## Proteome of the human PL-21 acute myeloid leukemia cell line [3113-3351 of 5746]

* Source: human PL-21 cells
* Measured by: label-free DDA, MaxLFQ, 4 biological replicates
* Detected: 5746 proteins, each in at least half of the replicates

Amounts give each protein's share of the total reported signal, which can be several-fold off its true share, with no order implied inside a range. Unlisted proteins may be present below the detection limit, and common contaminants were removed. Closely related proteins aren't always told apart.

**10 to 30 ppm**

* AAR2
* AARSD1
* ACTR8
* AGA
* AGPAT5
* AGTRAP
* AIF1
* ALDH3A2
* ALKBH5
* ANKLE2
* AP2S1
* APIP
* ARAF
* ARL1
* ARL3
* ARL6IP4
* ARMCX3
* ASNS
* ATP11A
* BAG1
* BAG5
* BCKDHB
* BNIP1
* BRD3
* BRPF1
* C8orf82
* CAPN7
* CBL
* CCDC9
* CCNK
* CCZ1/CCZ1B
* CDC123
* CDC23
* CDC27
* CDCA8
* CDK4
* CDK5
* CENPC
* CEP43
* CHD3
* CHLSN
* CHMP2B
* CHMP4A
* CHMP5
* CHRAC1
* CHTF18
* CNOT10
* COA6
* COG4
* CPSF4
* CSNK1D
* CYB5A
* DDX28
* DENND3
* DENND4A
* DIPK2A
* DLG1
* DNAJC17
* DNTTIP1
* DYNC1LI2
* EEPD1
* EMC2
* EML2
* EMP3
* EPHX1
* EPN1
* ETNK1
* EXOC1
* EXOC8
* EXOSC3
* FAHD1
* FAM91A1
* FCGR1A/FCGR1BP
* FECH
* FIBP
* FN3KRP
* FNDC3B
* FXR2
* GADD45GIP1
* GCA
* GINS4
* GM2A
* GTF2E1
* HARS2
* HEATR5B
* HINT2
* HMGN4
* HMMR
* HOOK3
* IL17RA
* ILVBL
* IMP3
* INPPL1
* INTS9
* IRGQ
* ITGA6
* JAGN1
* KAT7
* KDM2A
* KMT2D
* LGALS3
* LPL
* LRRC8C
* LSM1
* LYSMD2
* LZTFL1
* MAIP1
* MAK16
* MAP4K4
* MAPK3
* MCEMP1
* MED23
* MGAT2
* MKRN2
* MLH1
* MOSPD2
* MPHOSPH8
* MRPL43
* MRPL47
* MRPS15
* MRPS24
* MRPS30
* MRPS6
* NARS2
* NCAPG2
* NCBP2
* NCKAP1L
* NCOR2
* NEU1
* NFKBIB
* NGLY1
* NIPSNAP1
* NIT1
* NLE1
* NOL8
* NSA2
* NUBP1
* NUMB
* NVL
* PAAF1
* PANK4
* PC
* PDPR
* PEX3
* PGGT1B
* PHF20L1
* PI4KB
* PIGK
* PIN4
* PLCB3
* PLEKHF2
* POGLUT3
* POLD3
* POLR2I
* POLR2J/POLR2J2/POLR2J3
* POLR3A
* PPFIA1
* PPP4R3B
* PREPL
* PTER
* PTP4A2
* PTPRA
* PTRH2
* RABL6
* RBBP5
* RBM34
* RCN1
* RECQL5
* REPIN1
* REXO4
* RHOT1
* RIOK1
* RIOX1
* RIOX2
* RIPK1
* RNF113A
* ROMO1
* RPAP1
* RPTOR
* RPUSD2
* SAP30
* SAP30BP
* SAR1B
* SCLY
* SCO2
* SELPLG
* SETD7
* SHKBP1
* SHMT1
* SKAP2
* SLC17A5
* SLC25A22
* SLC33A1
* SLC39A7
* SMARCAD1
* SMC6
* SMYD5
* SPAG5
* SRP19
* STX3
* STX8
* SUGP1
* SURF6
* SZRD1
* TAF4
* TBC1D10B
* TBC1D23
* TBC1D2B
* TCF20
* TDRD7
* TEX264
* TIMELESS
* TMT1B
* TNKS1BP1
* TOMM7
* TOPBP1
* TPMT
* TPRKB
* TRIM21
* TRIM65
* TRMT5
* UBAC2
* UBE2A
* UBE2E2
* UBE2Z
* UBE4B
* USP36
* UTP11
* UTP23
* UTP25
* VTI1B
* WAC
* WDR44
* WDR76
* WDR91
* XRCC4
* YTHDF1
* ZFAND1
* ZZEF1